## Oryza sativa Os07g0170100, 3-methyl-2-oxobutanoate dehydrogenase (2-methylpropanoyl-transferring)

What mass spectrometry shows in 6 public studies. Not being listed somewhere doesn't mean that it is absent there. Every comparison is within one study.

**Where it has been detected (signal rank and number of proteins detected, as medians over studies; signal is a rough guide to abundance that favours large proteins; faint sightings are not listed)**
seedling — rank 1900 of 4200 (1 study)
leaf — rank 2600 of 7700 (4 studies, 1100 to 4800)
shoot (Oryza sativa with Rhizoctonia solani) — rank 2200 of 4300 (1 study)
shoot — rank 3000 of 4300 (1 study)
seed — rank 3700 of 6000 (1 study)